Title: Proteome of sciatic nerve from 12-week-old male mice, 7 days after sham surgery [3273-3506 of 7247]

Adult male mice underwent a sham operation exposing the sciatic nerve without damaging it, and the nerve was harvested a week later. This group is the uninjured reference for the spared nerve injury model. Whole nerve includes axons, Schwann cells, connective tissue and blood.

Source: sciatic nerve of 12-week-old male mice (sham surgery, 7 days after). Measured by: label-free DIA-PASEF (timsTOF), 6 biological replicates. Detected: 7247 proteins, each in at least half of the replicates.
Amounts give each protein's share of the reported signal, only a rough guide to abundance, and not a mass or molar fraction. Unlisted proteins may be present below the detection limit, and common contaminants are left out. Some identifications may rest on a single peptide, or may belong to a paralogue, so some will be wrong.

Msln: 29 ppm; Hip1: 29 ppm; Glyr1: 29 ppm; Mbnl1/Mbnl2: 29 ppm; Acot2: 29 ppm; Cdc23: 29 ppm; Nup54: 29 ppm; Kcna2: 29 ppm; Ccdc9: 29 ppm; Ago1/Ago2: 29 ppm; Armc10: 29 ppm; Mrpl15: 29 ppm; Dnaja3: 29 ppm; Gmfg: 29 ppm; Stard13: 29 ppm; Usp48: 29 ppm, found in 5 of 6; Nr3c1: 29 ppm; Ighv3-6: 29 ppm; Ppp2cb: 29 ppm, found in 5 of 6; Folh1/Naalad2: 29 ppm; Exoc5: 29 ppm; Triobp: 28 ppm.
Polr2a: 28 ppm; Numbl: 28 ppm; Exoc2: 28 ppm; Eif2b5: 28 ppm; Mcm5: 28 ppm, found in 5 of 6; Tmem214: 28 ppm; Srgap1/Srgap2: 28 ppm; Wdr77: 28 ppm; Bpnt2: 28 ppm; Acsl6: 28 ppm; Wdr26: 28 ppm; Rnf14: 28 ppm; Tbk1: 28 ppm; Adam17: 28 ppm; Eps8: 28 ppm; Herc4: 28 ppm; Dynlt3: 28 ppm; Pex19: 28 ppm; Hsdl1: 28 ppm; Hbs1l: 28 ppm; Exoc6b: 28 ppm; Ssc5d: 28 ppm.
Stat2: 28 ppm; Prps2: 28 ppm; Cwc15: 28 ppm, found in 4 of 6; Phf5a: 28 ppm; Ccser2: 28 ppm; Apip: 28 ppm; Ubqln2: 28 ppm; Vmp1: 28 ppm; Wfs1: 28 ppm; Fahd2: 28 ppm; Ubash3b: 28 ppm; Wdfy2: 28 ppm; Fbxo6: 28 ppm; Hs1bp3: 28 ppm; Tial1: 28 ppm; Jak1: 28 ppm; Atxn2: 28 ppm; Scrib: 28 ppm; Casq2: 28 ppm; Ggcx: 28 ppm; Tkfc: 28 ppm; Celf1: 28 ppm.
Prrg3: 28 ppm; Selenoo: 28 ppm; Ccdc43: 28 ppm; Mindy3: 28 ppm; Pex14: 28 ppm; Mad2l1: 28 ppm; Limd1: 28 ppm; Ptges: 28 ppm; Ptgs1: 28 ppm; Smarce1: 28 ppm; Ndufb7: 28 ppm; Hmox1: 28 ppm; Samd9l: 28 ppm; Fcgr1: 28 ppm, found in 5 of 6; Stk10: 28 ppm; Cmtm4: 28 ppm; Cpd: 28 ppm; Tbcc: 28 ppm; Cd99: 28 ppm; Ppm1e: 27 ppm; Rtn2: 27 ppm; Isca2: 27 ppm.
Vps11: 27 ppm; Fgr/Fyn: 27 ppm; Esam: 27 ppm; Bcap29: 27 ppm; Pofut1: 27 ppm; Limd2: 27 ppm; Ppan: 27 ppm, found in 4 of 6; Ptk2: 27 ppm; Abca6/Abca9: 27 ppm; Cd163: 27 ppm; Smap2: 27 ppm; Plbd2: 27 ppm; Crlf3: 27 ppm; Pdpk1: 27 ppm; Ccdc124: 27 ppm; Ppp6r3: 27 ppm; Ift22: 27 ppm; Mrpl22: 27 ppm; Vps45: 27 ppm; Emc4: 27 ppm; Ascc3: 27 ppm; Gk: 27 ppm.
Cyfip2: 27 ppm; Zpr1: 27 ppm; Ergic3: 27 ppm; Zc3h14: 27 ppm; Nit1: 27 ppm; Pdk2: 27 ppm; Arhgap18: 27 ppm; Scyl1: 27 ppm; Fgf2: 27 ppm; Card19: 27 ppm; Gys1: 27 ppm; Cul4a/Cul4b: 27 ppm; Pitpnc1: 27 ppm; Nolc1: 27 ppm; Oasl1: 27 ppm, found in 4 of 6; Prpf4: 27 ppm; Golga5: 27 ppm; Pin4: 27 ppm; Nfs1: 27 ppm; Cdc42bpa: 27 ppm; Tmem11: 27 ppm; Nudt4: 27 ppm.
Aldh3b2/Aldh3b3: 27 ppm, found in 4 of 6; Ggt5: 27 ppm; Dock11/Dock9: 27 ppm; Angptl2: 27 ppm; Mark2: 27 ppm; Gcdh: 27 ppm; Ece1: 27 ppm; Rela: 27 ppm; Mrrf: 27 ppm; Tmed1: 27 ppm; Ccdc25: 27 ppm; Smarcd2: 27 ppm; Ndufa1: 27 ppm; Agpat2: 27 ppm; Cog4: 27 ppm; Pdcl3: 27 ppm; Wdr37: 27 ppm; Osbpl2: 27 ppm; Tnpo2: 27 ppm; Nup155: 27 ppm; Qpct: 27 ppm, found in 4 of 6; Fam76b: 27 ppm, found in 4 of 6.
Atp5mk: 26 ppm; Fam114a2: 26 ppm; Mms19: 26 ppm; Usp8: 26 ppm; C1qtnf3: 26 ppm, found in 4 of 6; Gmpr/Gmpr2: 26 ppm; Olfml3: 26 ppm; Arhgap19: 26 ppm; Pithd1: 26 ppm; Rassf2: 26 ppm; P2rx4: 26 ppm, found in 5 of 6; Mboat7: 26 ppm; Deptor: 26 ppm; Ppfia2: 26 ppm; Tmem115: 26 ppm; Bola1: 26 ppm; Tfam: 26 ppm; Rab31: 26 ppm; Nup107: 26 ppm; Dnajc10: 26 ppm; Aup1: 26 ppm; Reps1/Reps2: 26 ppm.
Fen1: 26 ppm; Ptges2: 26 ppm; Epb42: 26 ppm; Kdsr: 26 ppm; Sardh: 26 ppm; Eml4: 26 ppm; Arsa: 26 ppm; Serpinb8: 26 ppm; Iqsec1: 26 ppm; Ap3m1: 26 ppm; Snx16: 26 ppm; Dnaja4: 26 ppm; Taco1: 26 ppm; Tuba8: 26 ppm; Tesc: 26 ppm; Llgl1: 26 ppm; Mtor: 26 ppm; Rasa3: 26 ppm; Dennd10: 26 ppm; Mxra8: 26 ppm; Ktn1: 26 ppm; Rab24: 26 ppm.
Akap2: 26 ppm; Gpcpd1: 26 ppm; Shroom2: 26 ppm; As3mt: 26 ppm; Rabgap1: 26 ppm; Ephb1/Ephb2: 26 ppm, found in 5 of 6; Dlgap4: 26 ppm; Rps6kb2: 26 ppm, found in 5 of 6; Micu1: 26 ppm; Yipf4: 26 ppm; Hmgb3: 26 ppm; Pdpr: 26 ppm; Dock2: 26 ppm, found in 5 of 6; Vamp7: 26 ppm; Gtpbp1: 26 ppm; Th: 26 ppm; Tcerg1: 26 ppm; Pnpla8: 26 ppm; Sf3b4: 26 ppm; Vps33b: 26 ppm; Fmr1: 26 ppm; Bid: 26 ppm.
S100a16: 26 ppm; Serpine2: 26 ppm; Mbd2: 26 ppm; Txndc9: 26 ppm; Ppp2r5c: 26 ppm; Syngr3: 26 ppm; Nrip2: 26 ppm; Nubp1: 26 ppm; Sipa1: 26 ppm; Itgb5: 26 ppm; Psme3: 26 ppm; Pla2g4a: 26 ppm; Col2a1: 26 ppm, found in 5 of 6; Nfib: 26 ppm.